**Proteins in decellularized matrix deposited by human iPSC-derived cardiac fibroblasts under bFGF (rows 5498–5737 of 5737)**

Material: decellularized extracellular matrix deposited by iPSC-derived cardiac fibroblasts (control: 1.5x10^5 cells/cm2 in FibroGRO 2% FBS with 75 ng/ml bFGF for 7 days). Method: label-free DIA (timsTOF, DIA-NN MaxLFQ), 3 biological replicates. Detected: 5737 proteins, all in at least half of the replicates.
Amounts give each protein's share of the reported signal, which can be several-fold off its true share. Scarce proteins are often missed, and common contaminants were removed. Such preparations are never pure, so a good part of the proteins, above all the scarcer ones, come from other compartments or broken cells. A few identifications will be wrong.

| Rank | Symbol | Name | Share (ppm) | Found in | Usual location |
| --- | --- | --- | --- | --- | --- |
| 5498 | WDFY2 | WD repeat and FYVE domain-containing protein 2 | 3.3 | 3/3 | endosome and early endosome |
| 5499 | TECPR2 | Tectonin beta-propeller repeat-containing protein 2 | 3.3 | 3/3 |  |
| 5500 | EMILIN3 | EMILIN-3 | 3.3 | 3/3 | secreted and extracellular space |
| 5501 | OPLAH | 5-oxoprolinase | 3.3 | 3/3 | cytoplasm and cytosol |
| 5502 | MTMR14 | Phosphatidylinositol-3,5-bisphosphate 3-phosphatase MTMR14 | 3.3 | 3/3 | cytoplasm |
| 5503 | ARHGDIB | Rho GDP-dissociation inhibitor 2 | 3.3 | 3/3 | cytoplasm and cytosol |
| 5504 | SOS1 | Son of sevenless homolog 1 | 3.3 | 3/3 |  |
| 5505 | ZEB1 | Zinc finger E-box-binding homeobox 1 | 3.3 | 3/3 | nucleus |
| 5506 | TRAPPC10 | Trafficking protein particle complex subunit 10 | 3.3 | 3/3 | Golgi |
| 5507 | CINP | Cyclin-dependent kinase 2-interacting protein | 3.3 | 3/3 | nucleus |
| 5508 | ARFGEF3 | Brefeldin A-inhibited guanine nucleotide-exchange protein 3 | 3.3 | 3/3 | cytoplasm and cytoplasmic vesicle |
| 5509 | DDAH1 | N(G),N(G)-dimethylarginine dimethylaminohydrolase 1 | 3.3 | 3/3 |  |
| 5510 | AKAP11 | A-kinase anchor protein 11 | 3.3 | 3/3 | cytoplasm and cytoskeleton |
| 5511 | NPC2 | NPC intracellular cholesterol transporter 2 | 3.3 | 3/3 | secreted and endoplasmic reticulum |
| 5512 | GTF2E1 | General transcription factor IIE subunit 1 | 3.3 | 3/3 | nucleus |
| 5513 | POLD2 | DNA polymerase delta subunit 2 | 3.2 | 3/3 | nucleus |
| 5514 | TYK2 | Non-receptor tyrosine-protein kinase TYK2 | 3.2 | 3/3 |  |
| 5515 | METTL1 | tRNA (guanine-N(7)-)-methyltransferase | 3.2 | 3/3 | nucleus |
| 5516 | IFIT1 | Antiviral innate immune response effector IFIT1 | 3.2 | 3/3 | cytoplasm |
| 5517 | NAXD | ATP-dependent (S)-NAD(P)H-hydrate dehydratase | 3.2 | 3/3 | mitochondrion |
| 5518 | NUDT5 | ADP-sugar pyrophosphatase | 3.2 | 3/3 | nucleus |
| 5519 | MEIS1 | Homeobox protein Meis1 | 3.2 | 3/3 | nucleus |
| 5520 | SH3RF3 | E3 ubiquitin-protein ligase SH3RF3 | 3.2 | 3/3 |  |
| 5521 | GDPD3 | Lysophospholipase D GDPD3 | 3.2 | 2/3 | membrane and cytoplasm |
| 5522 | UBN2 | Ubinuclein-2 | 3.2 | 3/3 |  |
| 5523 | E2F4 | Transcription factor E2F4 | 3.2 | 3/3 | nucleus |
| 5524 | TIMM8B | Mitochondrial import inner membrane translocase subunit Tim8 B | 3.2 | 3/3 | mitochondrion |
| 5525 | NR2C2 | Nuclear receptor subfamily 2 group C member 2 | 3.2 | 3/3 | nucleus |
| 5526 | FUNDC1 | FUN14 domain-containing protein 1 | 3.2 | 3/3 | mitochondrion |
| 5527 | PBX1 | Pre-B-cell leukemia transcription factor 1 | 3.2 | 3/3 | nucleus |
| 5528 | DTD2 | D-aminoacyl-tRNA deacylase 2 | 3.1 | 3/3 | cytoplasm |
| 5529 | BRMS1L | Breast cancer metastasis-suppressor 1-like protein | 3.1 | 3/3 | nucleus |
| 5530 | PLEKHG3 | Pleckstrin homology domain-containing family G member 3 | 3.1 | 3/3 | cytoplasm and cytoskeleton |
| 5531 | RB1CC1 | RB1-inducible coiled-coil protein 1 | 3.1 | 3/3 | nucleus and cytoplasm |
| 5532 | NCAPD3 | Condensin-2 complex subunit D3 | 3.1 | 3/3 | nucleus |
| 5533 | AAR2 | Protein AAR2 homolog | 3.1 | 3/3 |  |
| 5534 | ITGB3 | Integrin beta-3 | 3.1 | 3/3 | cell membrane and cell projection |
| 5535 | DHPS | Deoxyhypusine synthase | 3.1 | 3/3 |  |
| 5536 | KCMF1 | E3 ubiquitin-protein ligase KCMF1 | 3.1 | 3/3 | cytoplasm and late endosome |
| 5537 | HAGH | Hydroxyacylglutathione hydrolase, mitochondrial | 3.1 | 2/3 | mitochondrion and cytoplasm |
| 5538 | ZFYVE26 | Zinc finger FYVE domain-containing protein 26 | 3.1 | 3/3 | cytoplasm and cytoskeleton |
| 5539 | RHOB | Rho-related GTP-binding protein RhoB | 3.1 | 3/3 | late endosome membrane and cell membrane |
| 5540 | NAALADL2 | Inactive N-acetylated-alpha-linked acidic dipeptidase-like protein 2 | 3.1 | 3/3 | membrane |
| 5541 | FAM98C | Protein FAM98C | 3.1 | 2/3 |  |
| 5542 | NSD1 | Histone-lysine N-methyltransferase, H3 lysine-36 specific | 3.1 | 3/3 | nucleus and chromosome |
| 5543 | CXCL1 | Growth-regulated alpha protein | 3.1 | 3/3 | secreted |
| 5544 | ATN1 | Atrophin-1 | 3.1 | 3/3 | nucleus and cytoplasm |
| 5545 | C1orf50 | Uncharacterized protein C1orf50 | 3.1 | 3/3 |  |
| 5546 | DHX32 | Putative pre-mRNA-splicing factor ATP-dependent RNA helicase DHX32 | 3.1 | 3/3 | nucleus and mitochondrion |
| 5547 | GLI3 | Transcriptional activator GLI3 | 3.1 | 3/3 | nucleus and cytoplasm |
| 5548 | IFT22 | Intraflagellar transport protein 22 homolog | 3.1 | 3/3 | cell projection and cilium |
| 5549 | PWWP2A | PWWP domain-containing protein 2A | 3.1 | 2/3 | nucleus |
| 5550 | KLF12 | Krueppel-like factor 12 | 3 | 3/3 | nucleus |
| 5551 | FBXL2 | F-box/LRR-repeat protein 2 | 3 | 3/3 | membrane |
| 5552 | RHBDF1 | Inactive rhomboid protein 1 | 3 | 3/3 | endoplasmic reticulum and Golgi |
| 5553 | SMAD2 | Mothers against decapentaplegic homolog 2 | 3 | 3/3 | cytoplasm and nucleus |
| 5554 | IGSF8 | Immunoglobulin superfamily member 8 | 3 | 3/3 | cell membrane |
| 5555 | PDZD8 | PDZ domain-containing protein 8 | 3 | 3/3 | endoplasmic reticulum |
| 5556 | FUCA2 | Plasma alpha-L-fucosidase | 3 | 3/3 | secreted |
| 5557 | KLHDC4 | Kelch domain-containing protein 4 | 3 | 3/3 |  |
| 5558 | MOCS2 | Molybdopterin synthase catalytic subunit | 3 | 3/3 | cytoplasm and cytosol |
| 5559 | CYP1B1 | Cytochrome P450 1B1 | 3 | 3/3 | endoplasmic reticulum and microsome membrane |
| 5560 | PHF1 | PHD finger protein 1 | 3 | 3/3 | nucleus and cytoplasm |
| 5561 | MON1B | Vacuolar fusion protein MON1 homolog B | 3 | 3/3 |  |
| 5562 | IGDCC4 | Immunoglobulin superfamily DCC subclass member 4 | 2.9 | 3/3 | cell membrane |
| 5563 | ANKRD35 | Ankyrin repeat domain-containing protein 35 | 2.9 | 2/3 |  |
| 5564 | PRKD1 | Serine/threonine-protein kinase D1 | 2.9 | 3/3 | cytoplasm and cell membrane |
| 5565 | ANKMY2 | Ankyrin repeat and MYND domain-containing protein 2 | 2.9 | 3/3 | cell projection and cilium |
| 5566 | KIF20B | Kinesin-like protein KIF20B | 2.9 | 3/3 | nucleus and cytoplasm |
| 5567 | REST | RE1-silencing transcription factor | 2.9 | 3/3 | nucleus and cytoplasm |
| 5568 | NIT2 | Omega-amidase NIT2 | 2.9 | 3/3 | cytoplasm |
| 5569 | IL17D | Interleukin-17D | 2.9 | 2/3 | secreted |
| 5570 | TMEM63A | Mechanosensitive cation channel TMEM63A | 2.9 | 2/3 | lysosome and early endosome membrane |
| 5571 | BPNT1 | 3'(2'),5'-bisphosphate nucleotidase 1 | 2.9 | 2/3 |  |
| 5572 | CYP20A1 | Cytochrome P450 20A1 | 2.9 | 3/3 | membrane |
| 5573 | ARID5B | AT-rich interactive domain-containing protein 5B | 2.9 | 3/3 | nucleus |
| 5574 | FBXL4 | F-box/LRR-repeat protein 4 | 2.9 | 3/3 | cytoplasm and nucleus |
| 5575 | TCF12 | Transcription factor 12 | 2.8 | 3/3 | nucleus |
| 5576 | TUT4 | Terminal uridylyltransferase 4 | 2.8 | 3/3 | nucleus and cytoplasm |
| 5577 | KANSL3 | KAT8 regulatory NSL complex subunit 3 | 2.8 | 3/3 | nucleus and mitochondrion |
| 5578 | CREBBP | CREB-binding protein | 2.8 | 3/3 | cytoplasm and nucleus |
| 5579 | PRR11 | Proline-rich protein 11 | 2.8 | 3/3 | cytoplasm and nucleus |
| 5580 | SMARCAD1 | SWI/SNF-related matrix-associated actin-dependent regulator of chromatin subfamily A containing DEAD/H box 1 | 2.8 | 3/3 | nucleus and chromosome |
| 5581 | THBS3 | Thrombospondin-3 | 2.8 | 3/3 |  |
| 5582 | HMMR | Hyaluronan mediated motility receptor | 2.8 | 2/3 | cell surface and cytoplasm |
| 5583 | SHB | SH2 domain-containing adapter protein B | 2.8 | 3/3 | cytoplasm and cell membrane |
| 5584 | ZNF462 | Zinc finger protein 462 | 2.8 | 3/3 | nucleus |
| 5585 | ABLIM1 | Actin-binding LIM protein 1 | 2.8 | 3/3 | cytoplasm and cytoskeleton |
| 5586 | PDP1 | [Pyruvate dehydrogenase [acetyl-transferring]]-phosphatase 1, mitochondrial | 2.8 | 3/3 | mitochondrion |
| 5587 | ABI3BP | Target of Nesh-SH3 | 2.8 | 2/3 | secreted |
| 5588 | SLFN11 | Schlafen family member 11 | 2.8 | 3/3 | nucleus and chromosome |
| 5589 | SETX | Probable helicase senataxin | 2.8 | 3/3 | nucleus and nucleoplasm |
| 5590 | EMSY | BRCA2-interacting transcriptional repressor EMSY | 2.7 | 3/3 | nucleus |
| 5591 | UCKL1 | Uridine-cytidine kinase-like 1 | 2.7 | 3/3 | cytoplasm and nucleus |
| 5592 | HPR | Haptoglobin-related protein | 2.7 | 3/3 | secreted |
| 5593 | AMPD3 | AMP deaminase 3 | 2.7 | 3/3 |  |
| 5594 | OXR1 | Oxidation resistance protein 1 | 2.7 | 3/3 | mitochondrion |
| 5595 | RABEP1 | Rab GTPase-binding effector protein 1 | 2.7 | 3/3 | cytoplasm and early endosome |
| 5596 | GATA4 | Transcription factor GATA-4 | 2.7 | 3/3 | nucleus |
| 5597 | ERCC6L | DNA excision repair protein ERCC-6-like | 2.7 | 2/3 | chromosome and centromere |
| 5598 | A2ML1 | Alpha-2-macroglobulin-like protein 1 | 2.7 | 3/3 | secreted |
| 5599 | CACNB3 | Voltage-dependent L-type calcium channel subunit beta-3 | 2.7 | 3/3 | cytoplasm |
| 5600 | HCLS1 | Hematopoietic lineage cell-specific protein | 2.7 | 3/3 | membrane and cytoplasm |
| 5601 | TMF1 | TATA element modulatory factor | 2.7 | 3/3 | cytoplasm and nucleus |
| 5602 | ADAMTSL5 | ADAMTS-like protein 5 | 2.6 | 3/3 | secreted and extracellular space |
| 5603 | LYPLAL1 | Lysophospholipase-like protein 1 | 2.6 | 3/3 | cytoplasm and cytosol |
| 5604 | ADAMTS7 | A disintegrin and metalloproteinase with thrombospondin motifs 7 | 2.6 | 3/3 | secreted and extracellular space |
| 5605 | SCAP | Sterol regulatory element-binding protein cleavage-activating protein | 2.6 | 2/3 | endoplasmic reticulum and Golgi |
| 5606 | SDCCAG8 | Serologically defined colon cancer antigen 8 | 2.6 | 3/3 | cytoplasm and cytoskeleton |
| 5607 | EFNB1 | Ephrin-B1 | 2.6 | 3/3 | cell membrane and membrane raft |
| 5608 | COL4A6 | Collagen alpha-6(IV) chain | 2.6 | 3/3 | secreted and extracellular space |
| 5609 | CNOT4 | CCR4-NOT transcription complex subunit 4 | 2.6 | 3/3 | cytoplasm and nucleus |
| 5610 | MCRS1 | Microspherule protein 1 | 2.6 | 3/3 | nucleus and nucleolus |
| 5611 | CASP7 | Caspase-7 | 2.6 | 3/3 | cytoplasm and cytosol |
| 5612 | IFT122 | Intraflagellar transport protein 122 homolog | 2.6 | 3/3 | cell projection and cilium |
| 5613 | C9orf78 | Splicing factor C9orf78 | 2.6 | 3/3 | nucleus and chromosome |
| 5614 | MTFMT | Methionyl-tRNA formyltransferase, mitochondrial | 2.6 | 3/3 | mitochondrion |
| 5615 | POMT2 | Protein O-mannosyl-transferase 2 | 2.5 | 3/3 | endoplasmic reticulum |
| 5616 | CNST | Consortin | 2.5 | 3/3 | cell membrane and Golgi |
| 5617 | EPN2 | Epsin-2 | 2.5 | 3/3 | cytoplasm and cytoplasmic vesicle |
| 5618 | SYAP1 | Synapse-associated protein 1 | 2.5 | 3/3 | cytoplasm and perinuclear region |
| 5619 | PLEKHN1 | Pleckstrin homology domain-containing family N member 1 | 2.5 | 3/3 | cell membrane and mitochondrion |
| 5620 | EML2 | Echinoderm microtubule-associated protein-like 2 | 2.5 | 3/3 | cytoplasm and cytoskeleton |
| 5621 | TARBP1 | tRNA (guanosine(18)-2'-O)-methyltransferase TARBP1 | 2.5 | 3/3 |  |
| 5622 | PARS2 | Probable proline--tRNA ligase, mitochondrial | 2.5 | 3/3 | mitochondrion |
| 5623 | MAFK | Transcription factor MafK | 2.5 | 3/3 | nucleus |
| 5624 | METTL17 | Ribosome assembly protein METTL17, mitochondrial | 2.5 | 3/3 | mitochondrion |
| 5625 | CTSH | Pro-cathepsin H | 2.5 | 3/3 | lysosome |
| 5626 | MARK4 | MAP/microtubule affinity-regulating kinase 4 | 2.5 | 3/3 | cytoplasm and cytoskeleton |
| 5627 | AGTPBP1 | Cytosolic carboxypeptidase 1 | 2.5 | 3/3 | cytoplasm and cytosol |
| 5628 | METRNL | Meteorin-like protein | 2.4 | 3/3 | secreted |
| 5629 | HELZ | Probable helicase with zinc finger domain | 2.4 | 3/3 | nucleus |
| 5630 | CHEK1 | Serine/threonine-protein kinase Chk1 | 2.4 | 3/3 | nucleus and chromosome |
| 5631 | ENPP2 | Autotaxin | 2.4 | 3/3 | secreted |
| 5632 | FOSL2 | Fos-related antigen 2 | 2.4 | 3/3 | nucleus |
| 5633 | UBE3A | Ubiquitin-protein ligase E3A | 2.4 | 3/3 | cytoplasm and nucleus |
| 5634 | LYRM4 | LYR motif-containing protein 4 | 2.4 | 3/3 | mitochondrion and nucleus |
| 5635 | BLTP3B | Bridge-like lipid transfer protein family member 3B | 2.4 | 3/3 | cytoplasm and cytosol |
| 5636 | FRMD5 | FERM domain-containing protein 5 | 2.4 | 2/3 | membrane and cell junction |
| 5637 | AKTIP | AKT-interacting protein | 2.3 | 2/3 | cytoplasm and cell membrane |
| 5638 | DTNA | Dystrobrevin alpha | 2.3 | 3/3 | cytoplasm and synapse |
| 5639 | MPP2 | MAGUK p55 subfamily member 2 | 2.3 | 3/3 | cytoplasm and cytoskeleton |
| 5640 | ACSF3 | Malonate--CoA ligase ACSF3, mitochondrial | 2.3 | 3/3 | mitochondrion |
| 5641 | KIAA1549L | UPF0606 protein KIAA1549L | 2.3 | 3/3 | membrane |
| 5642 | PODNL1 | Podocan-like protein 1 | 2.3 | 3/3 | secreted and extracellular space |
| 5643 | SPRYD7 | SPRY domain-containing protein 7 | 2.3 | 3/3 |  |
| 5644 | LIMS2 | LIM and senescent cell antigen-like-containing domain protein 2 | 2.3 | 2/3 | nucleus and cell junction |
| 5645 | STS | Steryl-sulfatase | 2.3 | 2/3 | cytoplasmic vesicle and secretory vesicle |
| 5646 | FST | Follistatin | 2.2 | 3/3 | secreted and nucleus |
| 5647 | PCLAF | PCNA-associated factor | 2.2 | 2/3 | nucleus and cytoplasm |
| 5648 | CRACD | Capping protein-inhibiting regulator of actin dynamics | 2.2 | 3/3 | cytoplasm and cytosol |
| 5649 | KIAA1328 | Protein hinderin | 2.2 | 3/3 |  |
| 5650 | SMAD3 | Mothers against decapentaplegic homolog 3 | 2.2 | 2/3 | cytoplasm and nucleus |
| 5651 | TADA2B | Transcriptional adapter 2-beta | 2.2 | 2/3 | nucleus |
| 5652 | TSNAX | Translin-associated protein X | 2.1 | 3/3 | cytoplasm and perinuclear region |
| 5653 | GAS1 | Growth arrest-specific protein 1 | 2.1 | 2/3 | cell membrane |
| 5654 | MGA | MAX gene-associated protein | 2.1 | 3/3 | nucleus |
| 5655 | NR3C1 | Glucocorticoid receptor | 2.1 | 3/3 | cytoplasm and nucleus |
| 5656 | NEO1 | Neogenin | 2.1 | 3/3 | cell membrane |
| 5657 | OBSL1 | Obscurin-like protein 1 | 2.1 | 3/3 | cytoplasm and cytoskeleton |
| 5658 | PARP12 | Protein mono-ADP-ribosyltransferase PARP12 | 2.1 | 3/3 | nucleus and Golgi |
| 5659 | BBS1 | BBSome complex member BBS1 | 2.1 | 2/3 | cell projection and cilium membrane |
| 5660 | RLF | Zinc finger protein Rlf | 2.1 | 3/3 | nucleus |
| 5661 | CABIN1 | Calcineurin-binding protein cabin-1 | 2.1 | 3/3 | nucleus |
| 5662 | PLA2G15 | Lysosomal phospholipase A and acyltransferase | 2.1 | 3/3 | lysosome and secreted |
| 5663 | TOM1L1 | TOM1-like protein 1 | 2 | 2/3 | Golgi and endosome membrane |
| 5664 | TCN2 | Transcobalamin-2 | 2 | 2/3 | secreted |
| 5665 | PIK3R1 | Phosphatidylinositol 3-kinase regulatory subunit alpha | 2 | 3/3 |  |
| 5666 | AGAP1 | Arf-GAP with GTPase, ANK repeat and PH domain-containing protein 1 | 2 | 3/3 | cytoplasm |
| 5667 | SFSWAP | Splicing factor, suppressor of white-apricot homolog | 2 | 3/3 | nucleus |
| 5668 | PTHLH | Parathyroid hormone-related protein | 2 | 3/3 | secreted and cytoplasm |
| 5669 | TAF3 | Transcription initiation factor TFIID subunit 3 | 2 | 3/3 | nucleus |
| 5670 | NISCH | Nischarin | 2 | 3/3 | cell membrane and cytoplasm |
| 5671 | ATF6 | Cyclic AMP-dependent transcription factor ATF-6 alpha | 2 | 3/3 | endoplasmic reticulum and Golgi |
| 5672 | NBR1 | Next to BRCA1 gene 1 protein | 2 | 3/3 | cytoplasm and cytoplasmic vesicle |
| 5673 | RAB11FIP2 | Rab11 family-interacting protein 2 | 1.9 | 3/3 | cell projection and phagocytic cup |
| 5674 | OAS2 | 2'-5'-oligoadenylate synthase 2 | 1.9 | 2/3 | cytoplasm and perinuclear region |
| 5675 | ETV6 | Transcription factor ETV6 | 1.9 | 2/3 | nucleus |
| 5676 | ASH1L | Histone-lysine N-methyltransferase ASH1L | 1.9 | 3/3 | nucleus and cell junction |
| 5677 | FRS2 | Fibroblast growth factor receptor substrate 2 | 1.9 | 3/3 | endomembrane system |
| 5678 | GAS2L1 | GAS2-like protein 1 | 1.9 | 3/3 | cytoplasm and cytoskeleton |
| 5679 | CERS5 | Ceramide synthase 5 | 1.8 | 3/3 | endoplasmic reticulum |
| 5680 | SELENOO | Protein adenylyltransferase SelO, mitochondrial | 1.8 | 2/3 | mitochondrion |
| 5681 | DNAJB5 | DnaJ homolog subfamily B member 5 | 1.8 | 2/3 |  |
| 5682 | RSRC2 | Arginine/serine-rich coiled-coil protein 2 | 1.8 | 3/3 |  |
| 5683 | LDLRAP1 | Low density lipoprotein receptor adapter protein 1 | 1.8 | 3/3 | cytoplasm |
| 5684 | DDX59 | Probable ATP-dependent RNA helicase DDX59 | 1.8 | 3/3 | cytoplasm and nucleus |
| 5685 | LZTFL1 | Leucine zipper transcription factor-like protein 1 | 1.7 | 2/3 | cytoplasm |
| 5686 | ADAM12 | Disintegrin and metalloproteinase domain-containing protein 12 | 1.7 | 3/3 | cell membrane and secreted |
| 5687 | ANOS1 | Anosmin-1 | 1.7 | 3/3 | cell membrane and secreted |
| 5688 | ZFP36L2 | mRNA decay activator protein ZFP36L2 | 1.7 | 3/3 | nucleus and cytoplasm |
| 5689 | KDM4B | Lysine-specific demethylase 4B | 1.7 | 3/3 | nucleus |
| 5690 | GEMIN2 | Gem-associated protein 2 | 1.7 | 2/3 | nucleus and gem |
| 5691 | CEP164 | Centrosomal protein of 164 kDa | 1.7 | 3/3 | cytoplasm and cytoskeleton |
| 5692 | ZBTB40 | Zinc finger and BTB domain-containing protein 40 | 1.6 | 3/3 | nucleus |
| 5693 | CRYAB | Alpha-crystallin B chain | 1.6 | 2/3 | cytoplasm and nucleus |
| 5694 | DCPS | m7GpppX diphosphatase | 1.6 | 3/3 | cytoplasm and nucleus |
| 5695 | INO80B | INO80 complex subunit B | 1.6 | 3/3 | nucleus and nucleolus |
| 5696 | C2CD3 | C2 domain-containing protein 3 | 1.6 | 3/3 | cytoplasm and cytoskeleton |
| 5697 | MRI1 | Methylthioribose-1-phosphate isomerase | 1.6 | 3/3 | nucleus and cytoplasm |
| 5698 | RECK | Reversion-inducing cysteine-rich protein with Kazal motifs | 1.6 | 3/3 | cell membrane |
| 5699 | PCDH10 | Protocadherin-10 | 1.6 | 3/3 | cell membrane |
| 5700 | LRP6 | Low-density lipoprotein receptor-related protein 6 | 1.6 | 3/3 | cell membrane and endoplasmic reticulum |
| 5701 | TNRC6B | Trinucleotide repeat-containing gene 6B protein | 1.5 | 3/3 | cytoplasm and p-body |
| 5702 | ORC1 | Origin recognition complex subunit 1 | 1.5 | 3/3 | nucleus |
| 5703 | PLEKHG2 | Pleckstrin homology domain-containing family G member 2 | 1.5 | 2/3 |  |
| 5704 | FAM76A | Protein FAM76A | 1.5 | 2/3 |  |
| 5705 | MDFIC | MyoD family inhibitor domain-containing protein | 1.4 | 3/3 | nucleus and nucleolus |
| 5706 | PEG10 | Retrotransposon-derived protein PEG10 | 1.4 | 2/3 | extracellular vesicle membrane and cytoplasm |
| 5707 | ALAD | Delta-aminolevulinic acid dehydratase | 1.4 | 2/3 | cytoplasm and cytosol |
| 5708 | PHPT1 | 14 kDa phosphohistidine phosphatase | 1.4 | 3/3 | cytoplasm |
| 5709 | CKMT1A | Creatine kinase U-type, mitochondrial | 1.4 | 2/3 | mitochondrion |
| 5710 | MED29 | Mediator of RNA polymerase II transcription subunit 29 | 1.4 | 3/3 | nucleus |
| 5711 | PDGFRL | Platelet-derived growth factor receptor-like protein | 1.3 | 3/3 | secreted |
| 5712 | WASF3 | Actin-binding protein WASF3 | 1.3 | 3/3 | cytoplasm and cytoskeleton |
| 5713 | IRAG1 | Inositol 1,4,5-triphosphate receptor associated 1 | 1.3 | 3/3 | cytoplasm and perinuclear region |
| 5714 | PDE5A | cGMP-specific 3',5'-cyclic phosphodiesterase | 1.3 | 2/3 |  |
| 5715 | CIC | Protein capicua homolog | 1.2 | 2/3 | nucleus |
| 5716 | IFIT3 | Interferon-induced protein with tetratricopeptide repeats 3 | 1.2 | 2/3 | cytoplasm and mitochondrion |
| 5717 | UBE2J1 | Ubiquitin-conjugating enzyme E2 J1 | 1.2 | 3/3 | endoplasmic reticulum |
| 5718 | ZNF106 | Zinc finger protein 106 | 1.1 | 3/3 | nucleus and nucleolus |
| 5719 | PDGFA | Platelet-derived growth factor subunit A | 1.1 | 2/3 | secreted |
| 5720 | SIX1 | Homeobox protein SIX1 | 1.1 | 2/3 | nucleus and cytoplasm |
| 5721 | MYORG | Myogenesis-regulating glycosidase | 1.1 | 3/3 | nucleus and endoplasmic reticulum |
| 5722 | JAK2 | Tyrosine-protein kinase JAK2 | 1 | 3/3 | endomembrane system and cytoplasm |
| 5723 | PSAPL1 | Proactivator polypeptide-like 1 | 1 | 2/3 | secreted |
| 5724 | MRTFA | Myocardin-related transcription factor A | 1 | 3/3 | cytoplasm and nucleus |
| 5725 | SRD5A3 | Polyprenal reductase | 0.99 | 3/3 | endoplasmic reticulum |
| 5726 | ZNF770 | Zinc finger protein 770 | 0.99 | 3/3 | nucleus |
| 5727 | ECT2 | Protein ECT2 | 0.97 | 2/3 | nucleus and cytoplasm |
| 5728 | EBI3 | Interleukin-27 subunit beta | 0.87 | 2/3 | secreted |
| 5729 | APLP2 | Amyloid beta precursor like protein 2 | 0.86 | 2/3 | cell membrane and nucleus |
| 5730 | CHST12 | Carbohydrate sulfotransferase 12 | 0.85 | 2/3 | Golgi |
| 5731 | CIZ1 | Cip1-interacting zinc finger protein | 0.8 | 3/3 | nucleus |
| 5732 | HECTD4 | Probable E3 ubiquitin-protein ligase HECTD4 | 0.71 | 3/3 | membrane |
| 5733 | NACAD | NAC-alpha domain-containing protein 1 | 0.69 | 3/3 | cytoplasm and nucleus |
| 5734 | JAM3 | Junctional adhesion molecule C | 0.68 | 2/3 | cell membrane and cell junction |
| 5735 | PLAC9 | Placenta-specific protein 9 | 0.65 | 2/3 | secreted |
| 5736 | MFAP5 | Microfibrillar-associated protein 5 | 0.55 | 2/3 | secreted and extracellular space |
| 5737 | ATAD5 | ATPase family AAA domain-containing protein 5 | 0.55 | 2/3 | nucleus |